MIOX (Inositol oxygenase) in Sus scrofa [Q8WN98]

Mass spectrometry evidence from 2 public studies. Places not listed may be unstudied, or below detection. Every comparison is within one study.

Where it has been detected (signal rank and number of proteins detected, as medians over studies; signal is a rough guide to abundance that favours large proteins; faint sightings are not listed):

- kidney | #630 of 3300 (1 study)
- liver | #1400 of 5600 (1 study)

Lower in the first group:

- born to hyperglycemic mothers vs born to normoglycemic mothers [liver of 3-day-old wild-type piglets]: 2.1-fold (n=9)